Title: CCT6A (Uncharacterized protein), Sus scrofa

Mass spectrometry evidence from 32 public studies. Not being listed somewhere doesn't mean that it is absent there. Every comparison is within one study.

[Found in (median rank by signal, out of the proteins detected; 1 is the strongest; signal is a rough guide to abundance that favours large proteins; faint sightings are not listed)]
* peripheral blood mononuclear cells: rank 88 of 2800 (1 study)
* pancreatic ductal organoids: rank 180 of 8300 (1 study)
* small intestine submucosa: rank 110 of 1300 (1 study)
* left atrium: rank 250 of 5200 (1 study)
* left ventricle: rank 250 of 5000 (1 study)
* IPEC-J2 cells: rank 170 of 2000 (1 study)
* right atrium: rank 270 of 5200 (1 study)
* jejunum (Sus scrofa domesticus with Porcine epidemic diarrhea virus): rank 140 of 1300 (1 study)
* IPEC-J2 cells (Sus scrofa with Salmonella enterica): rank 180 of 2100 (1 study)
* sperm: rank 160 of 1700 (1 study)
* kidney: rank 240 of 3300 (1 study)
* right ventricle: rank 310 of 5000 (1 study)
* cerebral cortex: rank 320 of 4600 (1 study)
* jejunum: rank 170 of 1300 (1 study)
* endometrium: rank 340 of 5100 (1 study)
* sperm: rank 200 of 1800 (1 study)
* caudate nucleus: rank 380 of 5100 (1 study)
* airway leukocytes: rank 290 of 2400 (1 study)
* granulosa cells: rank 350 of 3100 (1 study)
* lung lower lobe: rank 350 of 3200 (1 study)
* lung upper lobe: rank 340 of 2900 (1 study)
* pancreas: rank 520 of 6500 (2 studies, 410 to 630)
* liver: rank 410 of 3700 (2 studies, 370 to 450)
* lung: rank 460 of 4200 (2 studies, 290 to 630)
* lung: rank 480 of 4600 (1 study)
* anterior pituitary cells: rank 580 of 6400 (1 study)
* vocal fold: rank 340 of 1600 (1 study)
* ileum: rank 520 of 3300 (1 study)
* distal colon: rank 550 of 3200 (1 study)
* proximal colon: rank 600 of 3500 (1 study)
* skeletal muscle: rank 440 of 1900 (2 studies, 410 to 470)
* heart: rank 380 of 1400 (1 study)
* duodenum: rank 610 of 3500 (1 study)
* jejunum: rank 640 of 3500 (1 study)
* breast: rank 520 of 2200 (1 study)
* stomach pylorus: rank 630 of 3000 (1 study)
* stomach fundus: rank 570 of 2400 (1 study)
* artery: rank 600 of 2100 (1 study)
* glomerulus: rank 490 of 1400 (1 study)
* heart left ventricle: rank 490 of 1300 (1 study)
* blood plasma: rank 490 of 1000 (1 study)
* heart: rank 830 of 2400 (1 study)
* cecum: rank 1500 of 3500 (1 study)
* fermented sausage (Sus scrofa with Lactococcus lactis): rank 1300 of 1900 (1 study)

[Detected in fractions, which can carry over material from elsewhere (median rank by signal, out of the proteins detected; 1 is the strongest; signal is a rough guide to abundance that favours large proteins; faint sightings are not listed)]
* liver, microsomes: rank 69 of 1600 (1 study)
* liver, microsomes: rank 300 of 1800 (1 study)
* kidney, cytosol: rank 370 of 1600 (1 study)
* artery, decellularized extracellular matrix: rank 550 of 2400 (1 study)